## Transcription initiation factor IIE subunit beta (TfIIEbeta), Drosophila melanogaster

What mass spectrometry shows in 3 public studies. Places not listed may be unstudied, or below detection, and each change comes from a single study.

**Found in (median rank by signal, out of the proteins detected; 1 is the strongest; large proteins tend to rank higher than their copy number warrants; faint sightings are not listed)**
• S2R+ cells | no. 2500 of 4200 (1 study)

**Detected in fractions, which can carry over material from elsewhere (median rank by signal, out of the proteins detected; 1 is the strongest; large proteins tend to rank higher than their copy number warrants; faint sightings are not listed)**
• S2 cells, lipid droplets | no. 820 of 4100 (1 study)
• embryo, nucleus | no. 880 of 3600 (1 study)